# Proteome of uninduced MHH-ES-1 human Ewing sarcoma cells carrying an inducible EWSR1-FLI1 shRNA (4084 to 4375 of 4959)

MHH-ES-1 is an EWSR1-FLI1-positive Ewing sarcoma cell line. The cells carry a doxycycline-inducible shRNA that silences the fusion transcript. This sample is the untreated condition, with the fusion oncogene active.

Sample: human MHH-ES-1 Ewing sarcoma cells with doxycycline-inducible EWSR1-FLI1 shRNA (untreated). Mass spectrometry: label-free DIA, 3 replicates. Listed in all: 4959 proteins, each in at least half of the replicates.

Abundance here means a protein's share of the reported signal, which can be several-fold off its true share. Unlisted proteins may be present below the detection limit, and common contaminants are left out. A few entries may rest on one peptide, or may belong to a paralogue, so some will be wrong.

| Rank | Gene name | Amount (ppm) |
| --- | --- | --- |
| 4084 | RPF1 | 7 |
| 4085 | PRKACG | 6.9 |
| 4086 | SPTLC2 | 6.9 |
| 4087 | MTERF3 | 6.9 |
| 4088 | KDM4B | 6.9 |
| 4089 | ENDOD1 | 6.9 |
| 4090 | PLEKHG3 | 6.9 |
| 4091 | ARID4B | 6.9 |
| 4092 | LAMTOR4 | 6.9 |
| 4093 | MPHOSPH8 | 6.9 |
| 4094 | LPCAT3 | 6.9 |
| 4095 | SH3BP1 | 6.9 |
| 4096 | SCAMP4 | 6.9 |
| 4097 | PBX1 | 6.9 |
| 4098 | DBI | 6.8 |
| 4099 | PLEKHA5 | 6.8 |
| 4100 | AHCYL2 | 6.8 |
| 4101 | P3H2 | 6.7 |
| 4102 | SLC12A9 | 6.7 |
| 4103 | CSTB | 6.7 |
| 4104 | PDCD2 | 6.7 |
| 4105 | SPC24 | 6.7 |
| 4106 | ATP5PF | 6.7 |
| 4107 | NME4 | 6.7 |
| 4108 | CCDC150 | 6.7 |
| 4109 | AP1S2 | 6.7 |
| 4110 | TPM2 | 6.7 |
| 4111 | ZNF706 | 6.7 |
| 4112 | BABAM2 | 6.7 |
| 4113 | FGD1 | 6.7 |
| 4114 | NUCB2 | 6.7 |
| 4115 | MRPL32 | 6.7 |
| 4116 | FRMPD3 | 6.7 |
| 4117 | ARRB1 | 6.7 |
| 4118 | CUTC | 6.7 |
| 4119 | CPQ | 6.7 |
| 4120 | MRGPRF | 6.7 |
| 4121 | H1-2 | 6.7 |
| 4122 | DYNLRB1 | 6.6 |
| 4123 | HEATR6 | 6.6 |
| 4124 | PNKP | 6.6 |
| 4125 | SCRN3 | 6.6 |
| 4126 | C9orf78 | 6.6 |
| 4127 | DVL2 | 6.6 |
| 4128 | PDP1 | 6.6 |
| 4129 | CLCN3 | 6.6 |
| 4130 | MMTAG2 | 6.6 |
| 4131 | ATP2B3 | 6.6 |
| 4132 | LIMS1 | 6.6 |
| 4133 | BCL7C | 6.6 |
| 4134 | ESRP1 | 6.6 |
| 4135 | PIGS | 6.6 |
| 4136 | SYF2 | 6.6 |
| 4137 | TTI1 | 6.5 |
| 4138 | DHTKD1 | 6.5 |
| 4139 | TAMM41 | 6.5 |
| 4140 | CRBN | 6.5 |
| 4141 | VAMP7 | 6.5 |
| 4142 | TTI2 | 6.5 |
| 4143 | SBNO1 | 6.5 |
| 4144 | PCLO | 6.5 |
| 4145 | NDE1 | 6.5 |
| 4146 | HTATIP2 | 6.5 |
| 4147 | TBC1D2 | 6.5 |
| 4148 | ARAF | 6.5 |
| 4149 | RAI1 | 6.5 |
| 4150 | PHYKPL | 6.4 |
| 4151 | DTD1 | 6.4 |
| 4152 | COX15 | 6.4 |
| 4153 | OSBPL10 | 6.4 |
| 4154 | GGA1 | 6.4 |
| 4155 | MRPL35 | 6.4 |
| 4156 | FAM120C | 6.4 |
| 4157 | GSTZ1 | 6.4 |
| 4158 | MANBA | 6.4 |
| 4159 | STX4 | 6.4 |
| 4160 | AGAP3 | 6.4 |
| 4161 | MAPK6 | 6.4 |
| 4162 | RBBP8 | 6.4 |
| 4163 | PITPNM1 | 6.4 |
| 4164 | OCLN | 6.3 |
| 4165 | SMYD5 | 6.3 |
| 4166 | ATF2 | 6.3 |
| 4167 | POLR3E | 6.3 |
| 4168 | EHBP1L1 | 6.3 |
| 4169 | GOLM2 | 6.3 |
| 4170 | DDT | 6.3 |
| 4171 | DCAKD | 6.3 |
| 4172 | TRAPPC5 | 6.3 |
| 4173 | GPN3 | 6.3 |
| 4174 | GPN1 | 6.3 |
| 4175 | DLGAP4 | 6.3 |
| 4176 | PIP5K1A | 6.3 |
| 4177 | RBMS1 | 6.2 |
| 4178 | B4GALT1 | 6.2 |
| 4179 | ACP2 | 6.2 |
| 4180 | FLT1 | 6.2 |
| 4181 | GLB1 | 6.2 |
| 4182 | TMEM214 | 6.2 |
| 4183 | HSF1 | 6.2 |
| 4184 | SRGAP1 | 6.2 |
| 4185 | SAP30 | 6.2 |
| 4186 | COG1 | 6.1 |
| 4187 | SDC4 | 6.1 |
| 4188 | HINT3 | 6.1 |
| 4189 | ATP1B1 | 6.1 |
| 4190 | ARHGEF25 | 6.1 |
| 4191 | SNX8 | 6.1 |
| 4192 | SLC2A1 | 6.1 |
| 4193 | SLC25A20 | 6.1 |
| 4194 | SYNPO | 6.1 |
| 4195 | SIRT5 | 6.1 |
| 4196 | YIF1A | 6.1 |
| 4197 | ANAPC5 | 6.1 |
| 4198 | PDCL | 6.1 |
| 4199 | BCAP29 | 6 |
| 4200 | URM1 | 6 |
| 4201 | ANKMY2 | 6 |
| 4202 | RIMOC1 | 6 |
| 4203 | CDC34 | 6 |
| 4204 | ABHD16A | 6 |
| 4205 | LMTK2 | 6 |
| 4206 | CCNA2 | 6 |
| 4207 | MX2 | 6 |
| 4208 | SLC39A7 | 6 |
| 4209 | MYADM | 5.9 |
| 4210 | CC2D1A | 5.9 |
| 4211 | WIPI2 | 5.9 |
| 4212 | CSNK1A1 | 5.9 |
| 4213 | NKX2-1 | 5.8 |
| 4214 | METTL14 | 5.8 |
| 4215 | ACSS3 | 5.8 |
| 4216 | MAIP1 | 5.8 |
| 4217 | VAMP2 | 5.8 |
| 4218 | RREB1 | 5.8 |
| 4219 | SMAD2 | 5.8 |
| 4220 | GLRX5 | 5.8 |
| 4221 | CENPH | 5.8 |
| 4222 | ARL6IP6 | 5.7 |
| 4223 | FLRT2 | 5.7 |
| 4224 | TNFAIP8 | 5.7 |
| 4225 | EPN2 | 5.7 |
| 4226 | ADGRE5 | 5.7 |
| 4227 | CCDC136 | 5.7 |
| 4228 | ZCRB1 | 5.7 |
| 4229 | HLA-C | 5.7 |
| 4230 | P4HA2 | 5.7 |
| 4231 | PRAMEF12 | 5.7 |
| 4232 | MT-ND4 | 5.6 |
| 4233 | MRPL57 | 5.6 |
| 4234 | NRAS | 5.6 |
| 4235 | STEAP1 | 5.6 |
| 4236 | LLGL2 | 5.6 |
| 4237 | MED15 | 5.6 |
| 4238 | SLC4A1 | 5.6 |
| 4239 | FAS | 5.6 |
| 4240 | GMPR | 5.6 |
| 4241 | PNISR | 5.5 |
| 4242 | BRD8 | 5.5 |
| 4243 | LSM3 | 5.5 |
| 4244 | HTRA2 | 5.5 |
| 4245 | BTK | 5.5 |
| 4246 | AGPAT3 | 5.5 |
| 4247 | MCRS1 | 5.5 |
| 4248 | GYG2 | 5.4 |
| 4249 | GRK5 | 5.4 |
| 4250 | PHPT1 | 5.4 |
| 4251 | CDK13 | 5.4 |
| 4252 | PPP1R11 | 5.4 |
| 4253 | GALNT3 | 5.4 |
| 4254 | TOPAZ1 | 5.4 |
| 4255 | ORC5 | 5.4 |
| 4256 | SLU7 | 5.4 |
| 4257 | MED24 | 5.4 |
| 4258 | PIP4P1 | 5.4 |
| 4259 | MAOA | 5.3 |
| 4260 | BCL7B | 5.3 |
| 4261 | CRELD2 | 5.3 |
| 4262 | LDAH | 5.3 |
| 4263 | CADM4 | 5.3 |
| 4264 | GUSB | 5.3 |
| 4265 | MTMR2 | 5.3 |
| 4266 | P4HTM | 5.3 |
| 4267 | YIPF5 | 5.3 |
| 4268 | ALPL | 5.3 |
| 4269 | MAP4K5 | 5.2 |
| 4270 | DPCD | 5.2 |
| 4271 | SNF8 | 5.2 |
| 4272 | NDUFB7 | 5.2 |
| 4273 | SLC20A2 | 5.2 |
| 4274 | NUDT9 | 5.2 |
| 4275 | PAM16 | 5.2 |
| 4276 | WDR47 | 5.2 |
| 4277 | GPAT3 | 5.2 |
| 4278 | KIT | 5.2 |
| 4279 | TMEM128 | 5.2 |
| 4280 | SMG6 | 5.2 |
| 4281 | ARHGEF7 | 5.2 |
| 4282 | SETD1A | 5.1 |
| 4283 | HEBP2 | 5.1 |
| 4284 | TACC3 | 5.1 |
| 4285 | JAGN1 | 5.1 |
| 4286 | ISG20L2 | 5.1 |
| 4287 | NR2F2 | 5.1 |
| 4288 | NDC80 | 5.1 |
| 4289 | SFT2D3 | 5.1 |
| 4290 | SAAL1 | 5.1 |
| 4291 | GOLGA7 | 5.1 |
| 4292 | MYO10 | 5.1 |
| 4293 | CXXC1 | 5 |
| 4294 | CHD2 | 5 |
| 4295 | MDK | 5 |
| 4296 | PALB2 | 5 |
| 4297 | RXRA | 5 |
| 4298 | ACOT8 | 5 |
| 4299 | TAX1BP3 | 5 |
| 4300 | TENM2 | 5 |
| 4301 | REEP3 | 5 |
| 4302 | HMGXB3 | 5 |
| 4303 | PHRF1 | 4.9 |
| 4304 | HIRIP3 | 4.9 |
| 4305 | PLXDC2 | 4.9 |
| 4306 | UQCR11 | 4.9 |
| 4307 | PEA15 | 4.9 |
| 4308 | SLC44A1 | 4.9 |
| 4309 | INTS5 | 4.9 |
| 4310 | DPY30 | 4.9 |
| 4311 | AAGAB | 4.9 |
| 4312 | PFDN6 | 4.9 |
| 4313 | CHCHD2 | 4.9 |
| 4314 | ODF2 | 4.9 |
| 4315 | MAP4K2 | 4.8 |
| 4316 | KYAT1 | 4.8 |
| 4317 | DCP1A | 4.8 |
| 4318 | LSM6 | 4.8 |
| 4319 | UBE2D2 | 4.8 |
| 4320 | STARD7 | 4.8 |
| 4321 | SURF1 | 4.8 |
| 4322 | EDEM3 | 4.8 |
| 4323 | COMMD3 | 4.8 |
| 4324 | RNF138 | 4.7 |
| 4325 | HSP90AA5P | 4.7 |
| 4326 | CCDC59 | 4.7 |
| 4327 | PNPO | 4.7 |
| 4328 | GTF2H4 | 4.7 |
| 4329 | LYST | 4.7 |
| 4330 | ABI2 | 4.7 |
| 4331 | BUB1B | 4.7 |
| 4332 | SSBP3 | 4.7 |
| 4333 | UQCC2 | 4.6 |
| 4334 | PHF12 | 4.6 |
| 4335 | FKBP7 | 4.6 |
| 4336 | DAGLB | 4.6 |
| 4337 | PEX10 | 4.6 |
| 4338 | IREB2 | 4.6 |
| 4339 | SV2A | 4.6 |
| 4340 | HAX1 | 4.6 |
| 4341 | PAXIP1 | 4.6 |
| 4342 | CAMK2G | 4.6 |
| 4343 | MRPS24 | 4.5 |
| 4344 | KIF1A | 4.5 |
| 4345 | ICMT | 4.5 |
| 4346 | CLIC5 | 4.5 |
| 4347 | EIF4ENIF1 | 4.5 |
| 4348 | PLEKHA2 | 4.5 |
| 4349 | NFIA | 4.5 |
| 4350 | YEATS2 | 4.5 |
| 4351 | MVB12A | 4.5 |
| 4352 | CHUK | 4.4 |
| 4353 | WASHC2A | 4.4 |
| 4354 | PEX11B | 4.4 |
| 4355 | HS1BP3 | 4.4 |
| 4356 | TXNRD2 | 4.4 |
| 4357 | WBP2 | 4.4 |
| 4358 | CSPG4 | 4.4 |
| 4359 | LYRM4 | 4.4 |
| 4360 | FAM111B | 4.4 |
| 4361 | ABCC9 | 4.4 |
| 4362 | KMT2B | 4.4 |
| 4363 | UTP23 | 4.4 |
| 4364 | WAC | 4.3 |
| 4365 | POLG2 | 4.3 |
| 4366 | ADI1 | 4.3 |
| 4367 | MOCOS | 4.3 |
| 4368 | NLRP2 | 4.3 |
| 4369 | TMED1 | 4.3 |
| 4370 | RNF130 | 4.3 |
| 4371 | GSTM1 | 4.3 |
| 4372 | TDP2 | 4.3 |
| 4373 | HDAC3 | 4.3 |
| 4374 | SNUPN | 4.3 |
| 4375 | TIMM22 | 4.3 |